# vapB38 Putative antitoxin VapB38, Mycobacterium tuberculosis [P9WJ25]

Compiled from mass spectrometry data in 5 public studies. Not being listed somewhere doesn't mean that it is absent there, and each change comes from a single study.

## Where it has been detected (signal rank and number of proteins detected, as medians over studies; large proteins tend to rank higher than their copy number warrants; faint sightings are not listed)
• cultured cells — no. 770 of 2300 (4 studies, 70 to 1700)

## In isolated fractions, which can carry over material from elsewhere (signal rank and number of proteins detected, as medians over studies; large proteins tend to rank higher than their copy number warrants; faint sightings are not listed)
• cultured cells, culture medium — no. 220 of 730 (1 study)

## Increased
• culture filtrate of Mycobacterium tuberculosis clinical isolate S169 cultures | acid stress pH 4.5 vs pH 6.5 | 4.6× (n=3)